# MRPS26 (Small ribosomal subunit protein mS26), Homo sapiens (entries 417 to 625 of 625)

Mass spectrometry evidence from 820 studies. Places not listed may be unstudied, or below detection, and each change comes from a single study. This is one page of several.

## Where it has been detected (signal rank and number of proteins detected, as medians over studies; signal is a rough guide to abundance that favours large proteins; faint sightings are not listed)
- SW480 and SW620 cells  #2400 of 3700 (1 study)
- THP-1 cells (Homo sapiens with Semliki Forest virus)  #2800 of 4900 (1 study)
- RS4;11 cells  #3100 of 5800 (1 study)
- MDA-MB-415 cells  #2600 of 4000 (1 study)
- left ventricle  #2900 of 5000 (5 studies, 1600 to 3500)
- peripheral blood leukemia cells  #3000 of 5500 (1 study)
- blastocyst  #3100 of 5800 (1 study)
- UT-7 cells  #3100 of 5900 (1 study)
- SK-MEL-239 cells  #2800 of 4700 (1 study)
- SKM-1 cells  #3100 of 6000 (1 study)
- CD8+ CAR-T cells  #3300 of 6400 (1 study)
- melanoma  #3200 of 6100 (2 studies, 2900 to 3400)
- N/TERT keratinocytes  #2800 of 4700 (1 study)
- HaCaT cells  #3100 of 5800 (5 studies, 1400 to 3600)
- SK-N-BE(2)-C cells  #2800 of 4700 (1 study)
- ML-2 cells  #3100 of 5800 (1 study)
- HCT-15 cells  #3200 of 5900 (2 studies, 2600 to 3700)
- A673 cells  #3200 of 5900 (2 studies, 2700 to 3700)
- metastatic pancreatic ductal adenocarcinoma tumor  #3500 of 7000 (1 study)
- liver  #3000 of 5200 (8 studies, middle half 2600 to 3300)
- umbilical vein endothelial cells  #3200 of 5900 (3 studies, 2200 to 3500)
- NLF cells  #2500 of 3600 (1 study)
- naive pluripotent stem cells  #2700 of 4300 (1 study)
- cardiac fibroblasts  #2600 of 3900 (1 study)
- cortical organoids  #3100 of 5400 (2 studies, 2900 to 3300)
- HFFF-TERT fibroblasts (Homo sapiens with Human betaherpesvirus 5)  #3700 of 7800 (1 study)
- peripheral blood AML blasts  #3100 of 5500 (1 study)
- intracellular in epithelial cells (Pseudomonas aeruginosa with Homo sapiens)  #2700 of 4200 (1 study)
- skin tumor  #3400 of 6500 (1 study)
- lentoid bodies  #4000 of 8700 (1 study)
- NCI-H929 cells  #3900 of 8500 (1 study)
- THP-1 macrophages  #3200 of 5600 (3 studies, 2000 to 4900)
- germinal vesicle oocytes  #3300 of 6000 (1 study)
- brain endothelial cells  #4000 of 8500 (1 study)
- lung endothelial cells  #4000 of 8500 (1 study)
- hTERT RPE-1 cells  #3700 of 7100 (3 studies, 2000 to 4700)
- NCI-H1568 cells  #3700 of 7200 (1 study)
- kidney endothelial cells  #4000 of 8500 (1 study)
- iPSC-derived neural cells  #4000 of 8300 (1 study)
- ERα-CALUX cells  #3000 of 4700 (1 study)
- SaOS-2 cells  #3200 of 5400 (2 studies, 1900 to 4500)
- skin  #3000 of 4700 (1 study)
- H4 cells  #3100 of 5100 (1 study)
- CaOV3 cells  #3100 of 5000 (1 study)
- Ewing sarcoma cells  #3800 of 7300 (1 study)
- kidney tubular epithelial cells  #4200 of 9200 (1 study)
- A1847 cells  #3000 of 4400 (1 study)
- esophagus  #3400 of 5900 (2 studies, 2700 to 4100)
- Mono-Mac-6 cells  #3500 of 6000 (1 study)
- bronchial epithelial cells  #3000 of 4600 (2 studies, 2400 to 3600)
- U-87 MG cells  #4000 of 7900 (2 studies, 3500 to 4500)
- iPSC-derived astrocytes (Homo sapiens with JC polyomavirus)  #3900 of 7600 (1 study)
- bronchial epithelial cells (Homo sapiens with Severe acute respiratory syndrome coronavirus 2)  #3300 of 5400 (1 study)
- placenta barrier model  #3800 of 7000 (1 study)
- brain microvascular endothelial cells  #3400 of 5300 (3 studies, 2600 to 5200)
- head and neck squamous cell carcinoma tumor  #4400 of 9200 (1 study)
- cardiac endothelial cells  #4300 of 8400 (1 study)
- iPSC-derived endothelial cells  #3800 of 6700 (1 study)
- MRC-5 cells  #3600 of 5900 (1 study)
- dermal lymphatic endothelial cells  #3200 of 4600 (1 study)
- MRC-5 cells (Homo sapiens with Simian adenovirus Y25 with Severe acute respiratory syndrome coronavirus 2)  #3600 of 5900 (1 study)
- cholangiocytes  #4100 of 7500 (1 study)
- cerebral cortex  #3500 of 5500 (2 studies, 3400 to 3700)
- liver endothelial cells  #4400 of 8400 (1 study)
- SKOV3-IP1 cells  #3800 of 6300 (1 study)
- Ewing sarcoma xenograft tumors (Homo sapiens with Mus musculus)  #3600 of 5600 (1 study)
- pancreatic stroma  #3500 of 5300 (1 study)
- breast  #3900 of 6600 (2 studies, 3500 to 4400)
- brain organoids (Homo sapiens with Oropouche virus)  #3500 of 5200 (1 study)
- tumor  #3900 of 6200 (1 study)
- K029A cells  #4000 of 6600 (1 study)
- intestinal organoid monolayers (Homo sapiens with microbial community)  #3900 of 6300 (1 study)
- HUVEC  #4000 of 6500 (5 studies, 2300 to 5600)
- bronchial epithelial cells (Homo sapiens with Severe acute respiratory syndrome-related coronavirus)  #3700 of 5400 (1 study)
- RC-K8 cells  #4400 of 7800 (1 study)
- synovial membrane  #4200 of 7000 (1 study)
- Hep3B2.1-7 cells  #4100 of 6600 (1 study)
- HEK293T cells (Homo sapiens with Severe acute respiratory syndrome coronavirus 2)  #3700 of 5200 (1 study)
- temporal cortex  #3700 of 5300 (1 study)
- articular chondrocytes  #4300 of 7200 (1 study)
- GAMG cells  #4200 of 7000 (2 studies, 3900 to 4600)
- exocrine pancreas parenchyma  #3900 of 5900 (1 study)
- Panc 10.05 cells  #3800 of 5500 (1 study)
- blood outgrowth endothelial cells  #4700 of 8300 (1 study)
- OV81.2 cells  #4400 of 7200 (1 study)
- EBC-1 cells  #4400 of 7100 (1 study)
- pancreas  #4200 of 6400 (2 studies, 3900 to 4400)
- HCCLM3 cells  #4000 of 5800 (1 study)
- peripheral blood mononuclear cells  #4100 of 6100 (2 studies, 4000 to 4200)
- hippocampal graft (Homo sapiens with Mus musculus)  #4600 of 7600 (1 study)
- HUVEC-CS cells  #4100 of 5900 (1 study)
- fibroblasts (Homo sapiens with human cytomegalovirus)  #4300 of 6600 (1 study)
- thoracic aorta  #4400 of 6800 (1 study)
- SNU-423 cells  #4400 of 6600 (1 study)
- synovial fibroblasts  #4200 of 6000 (1 study)
- OVCAR-8 cells  #4200 of 6000 (1 study)
- cervical squamous cell carcinoma cells  #4300 of 6300 (1 study)
- fibroblasts (Homo sapiens with Murine respirovirus)  #4700 of 7300 (1 study)
- HFFF-TERT fibroblasts (Homo sapiens with human cytomegalovirus)  #4700 of 7300 (1 study)
- COR-L24 cells  #5100 of 8500 (1 study)
- hESC-derived organoids  #4700 of 7200 (1 study)
- THP-1 macrophages (Homo sapiens with Vaccinia virus)  #4800 of 7200 (1 study)
- white matter  #4700 of 6900 (1 study)
- iPSC-derived retinal pigment epithelium  #5200 of 7600 (1 study)
- D283 Med cells  #6400 of 9600 (1 study)

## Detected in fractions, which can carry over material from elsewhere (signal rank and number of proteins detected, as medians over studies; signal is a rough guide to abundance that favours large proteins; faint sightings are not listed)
- K562 cells, mitochondria soluble fraction  #120 of 2200 (1 study)
- HEK293T cells, mitoribosomes  #71 of 580 (1 study)
- HCT116 cells, mitochondria  #130 of 1000 (1 study)
- HEK293T cells, mitochondria  #280 of 2800 (3 studies, 190 to 640)
- U2OS cells, mitochondria-enriched membranes  #370 of 3900 (1 study)
- K562 cells, mitochondria  #370 of 3100 (1 study)
- HAP1 cells, mitochondria  #550 of 2700 (1 study)
- K562 cells, mitochondria insoluble fraction  #560 of 2700 (1 study)
- HEK293 cells, mitochondria  #780 of 4800 (4 studies, 130 to 1300)
- MOLM-13 cells, mitochondria  #540 of 2100 (1 study)
- induced pluripotent stem cells, mitochondria-enriched membranes  #700 of 3300 (1 study)
- HEK293 cells, nucleoplasm  #730 of 3400 (1 study)
- U2OS cells, mitochondrial membranes  #760 of 3600 (1 study)
- IMR-90 cells, soluble fraction  #1100 of 7100 (1 study)
- SH-SY5Y cells, cell surface  #690 of 2300 (1 study)
- SH-SY5Y cells, mitochondria  #800 of 3000 (1 study)
- BLaER1 cells, chromatin  #1300 of 4800 (1 study)
- K562 cells, NP-40-soluble fraction  #1600 of 5400 (1 study)
- engineered vascular tissue, ECM-enriched extract (guanidine)  #2200 of 7800 (1 study)
- glioblastoma cells, mitochondria-associated membranes  #2200 of 7500 (1 study)
- engineered vascular tissue, soluble extract  #2400 of 8100 (1 study)

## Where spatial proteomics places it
- mitochondrion  U2OS cells, Flp-In 293 cells, MRC-5 cells, fibroblasts, HFFF2 cells, liver, HEK293 cells, SGBS adipocytes, THP-1 cells, iNeurons, iPSC-CMs, A549 cells

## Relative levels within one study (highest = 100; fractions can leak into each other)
- HL-60 cells 100, SD-1 cells 80, PLB-985 cells 69, MOLM-13 cells 68, down to Mono-Mac-6 cells 31
- KYSE-270 cells 100, SU.86.86 cells 44, TT cells 42, COR-L24 cells 18
- HepG2 cells 100, PH5CH hepatocytes 100, HuH-6 cells 88, HLE cells 83, down to Hep3B cells 48
- AsPC-1 cells 100, HPAC cells 90, SW1990 cells 72, PANC-1 cells 32, down to MIA PaCa-2 cells 18
- HepG2 cells 100, PH5CH cells 99, PH5CM-LTb1 cells 98, PH5CH-LTm cells 94, down to Hep3B cells 48
- A2780 cells 100, OVSAHO cells 97, IGROV1 cells 90, KURAMOCHI cells 88, down to SK-OV-3 cells 39
- MCF10A cells 100, MDA-MB-231 cells 60, BT-549 cells 43
- fractions of MDA-MB-231 cells: motile vesicles 100, blebbisomes 53, large extracellular vesicles 13, small extracellular vesicles 2

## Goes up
- ITM2B knockdown vs control, in migrasomes purified from human 786-O renal carcinoma cells: 1.7× (n=3)
- EBV infection (4 days) vs uninfected, in primary B cells isolated from human peripheral blood and cultured: 1.7× (n=3)
- EBV infection (7 days) vs uninfected, in primary B cells isolated from human peripheral blood and cultured: 1.6× (n=3)
- EBV infection (14 days) vs uninfected, in primary B cells isolated from human peripheral blood and cultured: 1.4× (n=3)
- EBV infection (28 days) vs uninfected, in primary B cells isolated from human peripheral blood and cultured: 1.5× (n=3)
- adipogenic differentiation (14 days) vs undifferentiated, in human bone marrow-derived mesenchymal stromal cells expanded in culture: 2.2× (n=5)
- cortical organoids (BrainPhys medium) vs undifferentiated iPSCs, in 10-week cortical organoids differentiated from human induced pluripotent stem cells vs human induced pluripotent stem cells (UCLiOO017-A-1 line): 2.1× (n=3)
- rosiglitazone vs solvent control, in adipocytes differentiated in culture from stromal vascular fraction cells of human subcutaneous adipose tissue: 2.3× (n=7)
- DAP5 shRNA knockdown vs non-targeting shRNA, in human H9 embryonic stem cells grown on Matrigel after passage on mouse feeder fibroblasts: 2.1× (n=4)
- MG132 vs DMSO in complete medium, in human HEK293T cells: 2× (n=4)
- MG132 vs DMSO in cysteine-free medium, in human HEK293T cells: 2.3× (n=4)
- narciclasine (24 h) vs DMSO, in human HMC3 microglial cells: 1.8× (n=3)
- Torin2 (24 h) vs DMSO, in human HMC3 microglial cells: 2× (n=3)
- MERS-CoV infection (24 h) vs mock, in human Huh7 hepatoma cells: 1.4× (n=3)
- FAM134A/B/C, TEX264 and CCPG1 quintuple knockout vs wild type, in day-12 induced neurons derived from human H9 embryonic stem cells: 1.4× (n=3)
- CCPG1 loss added to FAM134A/B/C and TEX264 quadruple knockout (quintuple vs quadruple knockout), in day-12 induced neurons derived from human H9 embryonic stem cells: 1.5× (n=3)
- iPSC 201B7 vs parental dermal fibroblasts, in human induced pluripotent stem cells 201B7 vs human dermal fibroblasts HDF1388 in culture: 2× (n=3)
- day 7 of differentiation vs day 0 iPSCs, in human Ff-I01 iPSCs differentiated into hepatocyte-like cells in 2D culture: 1.4× (n=3)
- day 13 of differentiation vs day 0 iPSCs, in human Ff-I01 iPSCs differentiated into hepatocyte-like cells in 2D culture: 1.4× (n=3)
- day 17 of differentiation vs day 0 iPSCs, in human Ff-I01 iPSCs differentiated into hepatocyte-like cells in 2D culture: 2.2× (n=2)
- chronic BRAF-inhibitor resistant vs parental, both DMSO-treated, in human K029A melanoma cells: 1.4× (n=3)
- differentiation day 3 (72 h) vs proliferating myoblasts (day -1), in immortalized human KM155C25 skeletal muscle satellite cells: 1.3× (n=3)
- differentiation day 4 (96 h) vs proliferating myoblasts (day -1), in immortalized human KM155C25 skeletal muscle satellite cells: 1.4× (n=3)
- hepatocellular carcinoma tumor vs adjacent non-tumor tissue, in liver tissue from patients with hepatocellular carcinoma: 1.7× (n=124)
- hepatocellular carcinoma tumor vs adjacent non-tumorous liver, in immune cell-depleted cell pellets (tumor, hepatocyte and stromal cells) from liver tissue of patients with hepatocellular carcinoma: 2.3× (n=29)
- formalin-fixed paraffin-embedded vs fresh frozen preservation, in WHO grade I meningioma tumour tissue from patients: 2.1× (n=8)
- E14 (1 µM, 18 h) vs DMSO, in human MM.1S multiple myeloma cells: 2.1× (n=4)
- day 59 duct-like organoids vs day 13 pancreatic progenitors, in pancreatic cells differentiated in vitro from human embryonic stem cell line HUES8: 1.4× (n=3)
- 500 nM brequinar (7 days) vs DMSO, in human PaTu-8902 pancreatic cancer cells: 1.3× (n=3)
- SW620 vs SW480 cells, in human SW620 colorectal adenocarcinoma cells vs human SW480 colorectal adenocarcinoma cells: 1.3× (n=3)
- chronic vs acute stimulation at day 8, in in vitro stimulated primary human T cells: 1.6× (n=3)
- Semliki Forest virus infection vs mock, in human THP-1 cells: 1.8× (n=4)
- MVA infection (12 h) vs mock-infected (12 h), in PMA-differentiated human THP-1 macrophages: 1.4× (n=2)
- MVA infection with cytosine arabinoside (12 h) vs mock-infected (12 h), in PMA-differentiated human THP-1 macrophages: 1.4× (n=2)

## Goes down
- LPS (24 h) vs untreated, in differentiated polarized monolayers of human ARPE-19 cells: 1.4× (n=3)
- osteogenic induction for 14 days vs growth medium (day 0), mock control cells, in human ASC/TERT1 adipose-derived mesenchymal stem cells carrying an empty vector: 2.1× (n=3)
- BT-549 triple-negative breast cancer cells vs non-tumorigenic MCF-10A cells, in human BT-549 breast cancer cells vs human MCF-10A breast epithelial cells: 2.2× (n=9)
- IMT1 (96 h) vs untreated, in cultured human cancer cells: 1.7× (n=5)
- day 120 vs day 0 of differentiation, in human cerebral organoids derived from stem cells: 1.9× (n=4)
- GC7 vs untreated, in human DU145 prostate cancer cells: 4.3× (n=3)
- GTPBP8 knockout vs wild type, in mitochondria isolated from human HEK293 cells: 1.9× (n=3)
- COX6B1 knockout vs wild type, in human HEK293 cells: 2.7× (n=3)
- ATP5F1B knockout vs wild type, in human HEK293 cells: 2.4× (n=3)
- SDHA knockout vs control, in human HEK293 cells: 1.6× (n=3)
- elesclomol with CuCl2 vs vehicle (DMSO), in human HT-1080 fibrosarcoma cells: 1.5× (n=3)
- 25 µM mitragynine (24 h) vs DMSO vehicle, in human HT-29 colorectal adenocarcinoma cells: 1.7× (n=5)
- 50 µM mitragynine (24 h) vs DMSO vehicle, in human HT-29 colorectal adenocarcinoma cells: 1.8× (n=5)
- ionizing radiation-induced senescence vs proliferating cells, in human hTERT RPE-1 retinal pigment epithelial cells: 1.8× (n=4)
- hydrogen peroxide (2 h, lysed 24 h later) vs untreated, in proliferative early-passage human IMR90 lung fibroblasts: 2.1× (n=3)
- heat shock (0 h recovery) vs mock shock, in NP-40-soluble proteins of human K562 cells: 1.4× (n=3)
- heat shock (2 h recovery) vs mock shock, in NP-40-soluble proteins of human K562 cells: 1.3× (n=3)
- heat shock (3 h recovery) vs mock shock, in NP-40-soluble proteins of human K562 cells: 1.4× (n=3)
- MYLIP knockdown vs non-targeting control, in lysosomes isolated by Lyso-IP from human K562 CRISPRi cells (total lysosomal extract): 1.4× (n=3)
- ATP6V1E1 knockdown vs non-targeting control, in lysosomes isolated by Lyso-IP from human K562 CRISPRi cells (total lysosomal extract): 1.4× (n=3)
- day 15 of differentiation vs day 0, wild type, in human LUHMES cells differentiated towards neurons in culture: 2.4× (n=3)
- TGF-β1 (10 days) vs untreated, in human MCF10A cells: 1.4× (n=2)
- FGF2 (24 h) vs control, in human MCF-7 breast cancer cells: 1.6× (n=3)
- FGF4 (24 h) vs control, in human MCF-7 breast cancer cells: 1.6× (n=3)
- TR-57 (150 nM, 48 h) vs DMSO vehicle, in human MDA-MB-231 triple-negative breast cancer cells: 6.1× (n=11)
- MDA-MB-231 triple-negative breast cancer cells vs non-tumorigenic MCF-10A cells, in human MDA-MB-231 breast cancer cells vs human MCF-10A breast epithelial cells: 1.7× (n=9)
- PDIA1 knockdown vs scrambled control, in human prostate cancer cells: 3.4× (n=5)
- day 3 vs day 0 of neuronal induction, 2D culture, in human ReNcell neural stem cells differentiated into neurons: 1.4× (n=2)
- day 8 vs day 0 of neuronal induction, 2D culture, in human ReNcell neural stem cells differentiated into neurons: 1.6× (n=2)
- 10 µM TBBPA vs DMSO (8 days), in in vitro differentiated human SGBS adipocytes: 1.5× (n=4)
- retinoic acid (7 days) vs vehicle, in human SH-SY5Y neuroblastoma cells: 3× (n=3)

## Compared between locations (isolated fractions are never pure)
- membrane/organelle fraction vs cytosol, resting cells, in Homo sapiens CD4+ T cells: 4.4× higher (n=3)
- fibroblastic foci vs IPF alveoli, in laser-capture microdissected formalin-fixed lung tissue from humans: 7.4× lower (n=12)
- HUVECs vs iPSCs, in Homo sapiens: 1.9× lower (n=3)
- MoVes vs small EVs, in extracellular vesicles from human MDA-MB-231 breast cancer cells: 31× higher (n=3)
- nucleus vs whole cell input, in human neural stem cells: 1.7× lower (n=4)
- nucleus vs cytosol, in human neural stem cells: 1.7× lower (n=4)
- hSYN1::dTomato+ neurons vs SOX2::EGFP+ progenitors at day 40, in Homo sapiens: 1.9× higher (n=3)
- skull vs pelvis, in Homo sapiens: 1.7× higher (n=15)
- skull vs vertebra, in Homo sapiens: 1.5× higher (n=15)